# COTL1 (Coactosin like F-actin binding protein 1) in Canis lupus [J9P0X7]

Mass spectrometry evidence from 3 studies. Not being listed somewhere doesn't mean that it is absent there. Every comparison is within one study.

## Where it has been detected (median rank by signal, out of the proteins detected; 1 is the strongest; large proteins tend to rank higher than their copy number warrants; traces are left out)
  endothelial colony-forming cells  rank 650 of 7200 (1 study)
  cerebrospinal fluid  rank 550 of 1000 (1 study)

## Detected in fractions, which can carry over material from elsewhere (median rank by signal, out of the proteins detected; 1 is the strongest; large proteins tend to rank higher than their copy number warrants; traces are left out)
  duodenum, mucus  rank 400 of 3300 (1 study)
  jejunum, mucus  rank 410 of 3500 (1 study)
  cerebrospinal fluid, depleted of abundant proteins  rank 320 of 1100 (1 study)
  proximal colon, mucus  rank 550 of 3200 (1 study)
  distal colon, mucus  rank 610 of 3600 (1 study)
  ileum, mucus  rank 600 of 3100 (1 study)
  cecum, mucus  rank 720 of 2700 (1 study)